ATP-citrate synthase (ATPCL), Drosophila melanogaster

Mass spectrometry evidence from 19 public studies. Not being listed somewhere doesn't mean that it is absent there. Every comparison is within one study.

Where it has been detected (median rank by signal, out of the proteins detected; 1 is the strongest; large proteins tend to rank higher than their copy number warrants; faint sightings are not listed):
  S2R+ cells  #25 of 4200 (1 study)
  head  #150 of 5300 (3 studies, 130 to 460)
  whole body  #220 of 3100 (3 studies, 110 to 340)
  flight muscle  #200 of 2200 (1 study)
  midgut  #230 of 1400 (3 studies, 200 to 250)
  female reproductive tract  #300 of 1700 (1 study)
  trachea  #270 of 700 (1 study)
  male accessory gland  #520 of 1500 (1 study)

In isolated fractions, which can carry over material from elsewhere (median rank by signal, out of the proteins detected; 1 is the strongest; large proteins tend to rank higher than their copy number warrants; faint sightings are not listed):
  brain, mitochondria  #93 of 2000 (1 study)
  S2 cells, lipid droplets  #240 of 4100 (1 study)
  L2-4 cells, cytoplasm  #380 of 3300 (1 study)
  L2-4 cells, membranes  #600 of 3900 (1 study)
  Kc167 cells, nucleus  #600 of 3600 (1 study)
  L2-4 cells, soluble nuclear extract  #650 of 3800 (1 study)
  L2-4 cells, chromatin  #750 of 3400 (1 study)

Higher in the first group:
  dissected guts of adult female Drosophila melanogaster; P. entomophila infection (16 h) vs uninfected: 2.1× (n=5)
  indirect flight muscles of adult Drosophila melanogaster; salm knockdown vs wild type: 1.6× (n=2)

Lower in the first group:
  fat body of third instar Drosophila melanogaster larvae; POLγ exonuclease-deficient mtDNA mutator vs tamas wild-type control: 2.1× (n=4)

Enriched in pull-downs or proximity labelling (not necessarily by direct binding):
  NeutrAvidin pull-downs of biotinylated proteins from fat body of Drosophila melanogaster larvae 0 h after wing imaginal disc ablation; cytosolic V5-TurboID vs lacZ without TurboID: 5.4× (n=3)
  NeutrAvidin pull-downs of biotinylated proteins from fat body of non-ablated Drosophila melanogaster larvae, sampled at the 0 h time point; Golgi Mgat2-TurboID vs lacZ without TurboID: 3.2× (n=3)
  NeutrAvidin pull-downs of biotinylated proteins from fat body of non-ablated Drosophila melanogaster larvae, sampled at the 0 h time point; cytosolic V5-TurboID vs lacZ without TurboID: 7.3× (n=3)